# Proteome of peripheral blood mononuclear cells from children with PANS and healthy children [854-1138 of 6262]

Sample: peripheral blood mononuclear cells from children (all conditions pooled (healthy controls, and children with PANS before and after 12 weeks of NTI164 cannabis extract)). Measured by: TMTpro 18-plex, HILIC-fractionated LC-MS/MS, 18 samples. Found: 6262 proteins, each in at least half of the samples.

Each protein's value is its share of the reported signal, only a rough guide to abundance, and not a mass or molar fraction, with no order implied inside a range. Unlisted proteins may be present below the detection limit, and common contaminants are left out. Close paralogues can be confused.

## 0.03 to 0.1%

| symbol | description |
| --- | --- |
| ATP6V1B2 | V-type proton ATPase subunit B, brain isoform |
| CA1 | Carbonic anhydrase 1 |
| GIMAP8 | GTPase IMAP family member 8 |
| IARS2 | Isoleucine--tRNA ligase, mitochondrial |
| IPO5 | Importin-5 |
| KIAA0513 | Uncharacterized protein KIAA0513 |
| LRRFIP2 | Leucine-rich repeat flightless-interacting protein 2 |
| PPP1R18 | Phostensin |
| PSMC4 | 26S proteasome regulatory subunit 6B |
| SCYL2 | SCY1-like protein 2 |
| SEC16A | Protein transport protein Sec16A |
| SON | Protein SON |
| SPAG9 | C-Jun-amino-terminal kinase-interacting protein 4 |
| TES | Testin |
| TRAF3IP3 | TRAF3-interacting JNK-activating modulator |

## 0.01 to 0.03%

| symbol | description |
| --- | --- |
| AAK1 | AP2-associated protein kinase 1 |
| ABCC4 | ATP-binding cassette sub-family C member 4 |
| ABHD16A | Phosphatidylserine lipase ABHD16A |
| ACAP1 | Arf-GAP with coiled-coil, ANK repeat and PH domain-containing protein 1 |
| ACSL1 | Long-chain-fatty-acid--CoA ligase 1 |
| ACSL4 | Long-chain-fatty-acid--CoA ligase 4 |
| ACSS1 | Acetyl-coenzyme A synthetase 2-like, mitochondrial |
| ACTR1A | Alpha-centractin |
| AGK | Acylglycerol kinase, mitochondrial |
| AIMP1 | Aminoacyl tRNA synthase complex-interacting multifunctional protein 1 |
| AK2 | Adenylate kinase 2, mitochondrial |
| AK3 | GTP:AMP phosphotransferase AK3, mitochondrial |
| ALDH1A1 | Aldehyde dehydrogenase 1A1 |
| ALDH4A1 | Delta-1-pyrroline-5-carboxylate dehydrogenase, mitochondrial |
| ANKFY1 | Rabankyrin-5 |
| ANO6 | Anoctamin-6 |
| ANXA3 | Annexin A3 |
| ANXA7 | Annexin A7 |
| AP1G1 | AP-1 complex subunit gamma-1 |
| APBB1IP | Amyloid beta A4 precursor protein-binding family B member 1-interacting protein |
| API5 | Apoptosis inhibitor 5 |
| APOE | Apolipoprotein E |
| APPL2 | DCC-interacting protein 13-beta |
| ARHGAP17 | Rho GTPase-activating protein 17 |
| ARHGAP6 | Rho GTPase-activating protein 6 |
| ARHGEF2 | Rho guanine nucleotide exchange factor 2 |
| ARHGEF7 | Rho guanine nucleotide exchange factor 7 |
| ARPC3 | Actin-related protein 2/3 complex subunit 3 |
| ARRB1 | Beta-arrestin-1 |
| ASAP2 | Arf-GAP with SH3 domain, ANK repeat and PH domain-containing protein 2 |
| ATP6V1C1 | V-type proton ATPase subunit C 1 |
| ATXN2L | Ataxin-2-like protein |
| BICD2 | Protein bicaudal D homolog 2 |
| BIN1 | Myc box-dependent-interacting protein 1 |
| BLVRB | Flavin reductase (NADPH) |
| BOD1L1 | Biorientation of chromosomes in cell division protein 1-like 1 |
| BTF3 | Transcription factor BTF3 |
| CAPN2 | Calpain-2 catalytic subunit |
| CAPNS1 | Calpain small subunit 1 |
| CASS4 | Cas scaffolding protein family member 4 |
| CAVIN2 | Caveolae-associated protein 2 |
| CCAR1 | Cell division cycle and apoptosis regulator protein 1 |
| CCDC88B | Coiled-coil domain-containing protein 88B |
| CD74 | HLA class II histocompatibility antigen gamma chain |
| CHCHD3 | MICOS complex subunit MIC19 |
| CHORDC1 | Cysteine and histidine-rich domain-containing protein 1 |
| CLIP2 | CAP-Gly domain-containing linker protein 2 |
| COPS2 | COP9 signalosome complex subunit 2 |
| CORO7 | Coronin-7 |
| CPT1A | Carnitine O-palmitoyltransferase 1, liver isoform |
| CRKL | Crk-like protein |
| CSRP1 | Cysteine and glycine-rich protein 1 |
| CTPS1 | CTP synthase 1 |
| CTSD | Cathepsin D |
| CUL5 | Cullin-5 |
| CYB5R3 | NADH-cytochrome b5 reductase 3 |
| CYFIP2 | Cytoplasmic FMR1-interacting protein 2 |
| DECR1 | 2,4-dienoyl-CoA reductase [(3E)-enoyl-CoA-producing], mitochondrial |
| DNAJA1 | DnaJ homolog subfamily A member 1 |
| DNAJB11 | DnaJ homolog subfamily B member 11 |
| DNAJC3 | DnaJ homolog subfamily C member 3 |
| DYSF | Dysferlin |
| ECE1 | Endothelin-converting enzyme 1 |
| EHD4 | EH domain-containing protein 4 |
| EIF3J | Eukaryotic translation initiation factor 3 subunit J |
| EIF4A1 | Eukaryotic initiation factor 4A-I |
| EIF4H | Eukaryotic translation initiation factor 4H |
| EML3 | Echinoderm microtubule-associated protein-like 3 |
| ERAP2 | Endoplasmic reticulum aminopeptidase 2 |
| ERP44 | Endoplasmic reticulum resident protein 44 |
| ESAM | Endothelial cell-selective adhesion molecule |
| F11R | Junctional adhesion molecule A |
| FAM107B | Protein FAM107B |
| FARSB | Phenylalanine--tRNA ligase beta subunit |
| FHL1 | Four and a half LIM domains protein 1 |
| GBP1 | Guanylate-binding protein 1 |
| GBP2 | Guanylate-binding protein 2 |
| GDI1 | Rab GDP dissociation inhibitor alpha |
| GET3 | ATPase GET3 |
| GGCT | Gamma-glutamylcyclotransferase |
| GIMAP5 | GTPase IMAP family member 5 |
| GIMAP7 | GTPase IMAP family member 7 |
| GMIP | GEM-interacting protein |
| GNAQ | Guanine nucleotide-binding protein G(q) subunit alpha |
| GP1BB | Platelet glycoprotein Ib beta chain |
| GP6 | Platelet glycoprotein VI |
| GRHPR | Glyoxylate reductase/hydroxypyruvate reductase |
| GTPBP2 | GTP-binding protein 2 |
| GUCY1B1 | Guanylate cyclase soluble subunit beta-1 |
| HEXB | Beta-hexosaminidase subunit beta |
| HGS | Hepatocyte growth factor-regulated tyrosine kinase substrate |
| HLA-B | HLA class I histocompatibility antigen, B alpha chain |
| HNRNPAB | Heterogeneous nuclear ribonucleoprotein A/B |
| HNRNPF | Heterogeneous nuclear ribonucleoprotein F |
| HSD17B11 | Estradiol 17-beta-dehydrogenase 11 |
| HSD17B12 | Very-long-chain 3-oxoacyl-CoA reductase |
| HTATSF1 | 17S U2 SnRNP complex component HTATSF1 |
| IGF2R | Cation-independent mannose-6-phosphate receptor |
| IPO7 | Importin-7 |
| IRAK4 | Interleukin-1 receptor-associated kinase 4 |
| ITGAX | Integrin alpha-X |
| KALRN | Kalirin |
| KCTD12 | BTB/POZ domain-containing protein KCTD12 |
| KHDRBS1 | KH domain-containing, RNA-binding, signal transduction-associated protein 1 |
| LACTB | Serine beta-lactamase-like protein LACTB, mitochondrial |
| LARP1 | La-related protein 1 |
| LASP1 | LIM and SH3 domain protein 1 |
| LETM1 | Mitochondrial proton/calcium exchanger protein |
| LIMA1 | LIM domain and actin-binding protein 1 |
| LIMS1 | LIM and senescent cell antigen-like-containing domain protein 1 |
| LONP1 | Lon protease homolog, mitochondrial |
| LRP1 | Prolow-density lipoprotein receptor-related protein 1 |
| LRRC47 | Leucine-rich repeat-containing protein 47 |
| LRRC59 | Leucine-rich repeat-containing protein 59 |
| LUC7L2 | Putative RNA-binding protein Luc7-like 2 |
| MAGOH/MAGOHB | Protein mago nashi homolog |
| MAN2B1 | Lysosomal alpha-mannosidase |
| MANF | Mesencephalic astrocyte-derived neurotrophic factor |
| MAOB | Amine oxidase [flavin-containing] B |
| MAP2K2 | Dual specificity mitogen-activated protein kinase kinase 2 |
| MOGS | Mannosyl-oligosaccharide glucosidase |
| MPIG6B | Megakaryocyte and platelet inhibitory receptor G6b |
| MPP1 | 55 kDa erythrocyte membrane protein |
| MPRIP | Myosin phosphatase Rho-interacting protein |
| MTA2 | Metastasis-associated protein MTA2 |
| MTMR12 | Myotubularin-related protein 12 |
| MTOR | Serine/threonine-protein kinase mTOR |
| MTREX | Exosome RNA helicase MTR4 |
| MX2 | Interferon-induced GTP-binding protein Mx2 |
| MYOF | Myoferlin |
| NAGK | N-acetyl-D-glucosamine kinase |
| NAP1L1 | Nucleosome assembly protein 1-like 1 |
| NCK2 | Cytoplasmic protein NCK2 |
| NDUFV1 | NADH dehydrogenase [ubiquinone] flavoprotein 1, mitochondrial |
| NDUFV3 | NADH dehydrogenase [ubiquinone] flavoprotein 3, mitochondrial |
| NEK9 | Serine/threonine-protein kinase Nek9 |
| NIPBL | Nipped-B-like protein |
| NOLC1 | Nucleolar and coiled-body phosphoprotein 1 |
| NOMO2/NOMO3 | BOS complex subunit NOMO2 |
| NPLOC4 | Nuclear protein localization protein 4 homolog |
| NSUN2 | RNA cytosine C(5)-methyltransferase NSUN2 |
| NUCB1 | Nucleobindin-1 |
| NUP133 | Nuclear pore complex protein Nup133 |
| NUP153 | Nuclear pore complex protein Nup153 |
| NUP205 | Nuclear pore complex protein Nup205 |
| NUP50 | Nuclear pore complex protein Nup50 |
| NUP98 | Nuclear pore complex protein Nup98-Nup96 |
| OSBP | Oxysterol-binding protein 1 |
| OSBPL8 | Oxysterol-binding protein-related protein 8 |
| OXSR1 | Serine/threonine-protein kinase OSR1 |
| PAICS | Bifunctional phosphoribosylaminoimidazole carboxylase/phosphoribosylaminoimidazole succinocarboxamide synthetase |
| PAK2 | Serine/threonine-protein kinase PAK 2 |
| PARP14 | Protein mono-ADP-ribosyltransferase PARP14 |
| PCBP2 | Poly(rC)-binding protein 2 |
| PDCD5 | Programmed cell death protein 5 |
| PDHA1 | Pyruvate dehydrogenase E1 component subunit alpha, somatic form, mitochondrial |
| PDLIM7 | PDZ and LIM domain protein 7 |
| PFAS | Phosphoribosylformylglycinamidine synthase |
| PIP4K2B | Phosphatidylinositol 5-phosphate 4-kinase type-2 beta |
| PKHD1L1 | Fibrocystin-L |
| PKN1 | Serine/threonine-protein kinase N1 |
| PML | Protein PML |
| PNN | Pinin |
| POLR2B | DNA-directed RNA polymerase II subunit RPB2 |
| PPA1 | Inorganic pyrophosphatase |
| PPID | Peptidyl-prolyl cis-trans isomerase D |
| PPM1A | Protein phosphatase 1A |
| PPP1R7 | Protein phosphatase 1 regulatory subunit 7 |
| PPP2R2A | Serine/threonine-protein phosphatase 2A 55 kDa regulatory subunit B alpha isoform |
| PPP6C | Serine/threonine-protein phosphatase 6 catalytic subunit |
| PRAM1 | PML-RARA-regulated adapter molecule 1 |
| PRDX5 | Peroxiredoxin-5, mitochondrial |
| PREX1 | Phosphatidylinositol 3,4,5-trisphosphate-dependent Rac exchanger 1 protein |
| PRKAR2B | cAMP-dependent protein kinase type II-beta regulatory subunit |
| PRMT1 | Protein arginine N-methyltransferase 1 |
| PRPSAP2 | Phosphoribosyl pyrophosphate synthase-associated protein 2 |
| PRUNE1 | Exopolyphosphatase PRUNE1 |
| PSMD11 | 26S proteasome non-ATPase regulatory subunit 11 |
| PSMD5 | 26S proteasome non-ATPase regulatory subunit 5 |
| PSMD7 | 26S proteasome non-ATPase regulatory subunit 7 |
| PSME2 | Proteasome activator complex subunit 2 |
| PSPC1 | Paraspeckle component 1 |
| PTPA | Serine/threonine-protein phosphatase 2A activator |
| PURA | Transcriptional activator protein Pur-alpha |
| RAB18 | Ras-related protein Rab-18 |
| RAB2A | Ras-related protein Rab-2A |
| RAB3GAP1 | Rab3 GTPase-activating protein catalytic subunit |
| RAB5C | Ras-related protein Rab-5C |
| RAB6A | Ras-related protein Rab-6A |
| RABGAP1 | Rab GTPase-activating protein 1 |
| RAD21 | Double-strand-break repair protein rad21 homolog |
| RAD23B | UV excision repair protein RAD23 homolog B |
| RANGAP1 | Ran GTPase-activating protein 1 |
| RASA1 | Ras GTPase-activating protein 1 |
| RBM12 | RNA-binding protein 12 |
| RDX | Radixin |
| RIGI | Antiviral innate immune response receptor RIG-I |
| RNH1 | Ribonuclease inhibitor |
| RPL10 | Ribosomal protein L10 |
| RPL11 | Large ribosomal subunit protein uL5 |
| RPL17 | Large ribosomal subunit protein uL22 |
| RPL18 | Large ribosomal subunit protein eL18 |
| RPL27 | Large ribosomal subunit protein eL27 |
| RPL32 | Large ribosomal subunit protein eL32 |
| RPL8 | Large ribosomal subunit protein uL2 |
| RPS10 |  |
| RPS18 | Small ribosomal subunit protein uS13 |
| RPS19 | Small ribosomal subunit protein eS19 |
| RTN4 | Reticulon-4 |
| SAE1 | SUMO-activating enzyme subunit 1 |
| SAMD9 | Sterile alpha motif domain-containing protein 9 |
| SAMM50 | Sorting and assembly machinery component 50 homolog |
| SAR1A | Small COPII coat GTPase SAR1A |
| SEC24C | Protein transport protein Sec24C |
| SEPTIN1 | Septin-1 |
| SH3GL1/SH3GL2 | Endophilin-A2 |
| SKAP2 | Src kinase-associated phosphoprotein 2 |
| SKIC3 | Superkiller complex protein 3 |
| SLC25A11 | Mitochondrial 2-oxoglutarate/malate carrier protein |
| SLC25A20 | Mitochondrial carnitine/acylcarnitine carrier protein |
| SLC2A3/SLC2A14 | Solute carrier family 2, facilitated glucose transporter member 3 |
| SLFN5 | Schlafen family member 5 |
| SMARCD2 | SWI/SNF-related matrix-associated actin-dependent regulator of chromatin subfamily D member 2 |
| SNRNP70 | U1 small nuclear ribonucleoprotein 70 kDa |
| SNRPA | U1 small nuclear ribonucleoprotein A |
| SNTB1 | Beta-1-syntrophin |
| SNW1 | SNW domain-containing protein 1 |
| SNX1 | Sorting nexin-1 |
| SNX5 | Sorting nexin-5 |
| SNX6 | Sorting nexin-6 |
| SRP68 | Signal recognition particle subunit SRP68 |
| SRRM2 | Serine/arginine repetitive matrix protein 2 |
| SRSF3 | Serine/arginine-rich splicing factor 3 |
| SRSF6 | Serine/arginine-rich splicing factor 6 |
| SSRP1 | FACT complex subunit SSRP1 |
| STIM1 | Stromal interaction molecule 1 |
| STK26 | Serine/threonine-protein kinase 26 |
| STK38 | Serine/threonine-protein kinase 38 |
| STT3A | Dolichyl-diphosphooligosaccharide--protein glycosyltransferase subunit STT3A |
| SUGT1 | Protein SGT1 homolog |
| SULT1A4/SULT1A3 | Sulfotransferase 1A4 |
| SUN2 | SUN domain-containing protein 2 |
| SUPT5H | Transcription elongation factor SPT5 |
| TAOK3 | Serine/threonine-protein kinase TAO3 |
| TBCB | Tubulin-folding cofactor B |
| TCEA1 | Transcription elongation factor A protein 1 |
| TF | Serotransferrin |
| THUMPD1 | THUMP domain-containing protein 1 |
| TOMM70 | Mitochondrial import receptor subunit TOM70 |
| TPD52L2 | Tumor protein D54 |
| TRA2B | Transformer-2 protein homolog beta |
| TRAP1 | Heat shock protein 75 kDa, mitochondrial |
| TRNT1 | CCA tRNA nucleotidyltransferase 1, mitochondrial |
| TUBB1 | Tubulin beta-1 chain |
| TXN | Thioredoxin |
| TXNDC5 | Thioredoxin domain-containing protein 5 |
| TXNL1 | Thioredoxin-like protein 1 |
| TXNRD1 | Thioredoxin reductase 1, cytoplasmic |
| U2SURP | U2 snRNP-associated SURP motif-containing protein |
| UBE2N/UBE2NL | Ubiquitin-conjugating enzyme E2 N |
| UFD1 | Ubiquitin recognition factor in ER-associated degradation protein 1 |
| VAPA | Vesicle-associated membrane protein-associated protein A |
| VDAC3 | Non-selective voltage-gated ion channel VDAC3 |
| VPS26B | Vacuolar protein sorting-associated protein 26B |
| WDFY4 | WD repeat- and FYVE domain-containing protein 4 |
| YBX1 | Y-box-binding protein 1 |
| YLPM1 | YLP motif-containing protein 1 |
| YWHAH | 14-3-3 protein eta |
| YWHAQ | 14-3-3 protein theta |
| ZC3H18 | Zinc finger CCCH domain-containing protein 18 |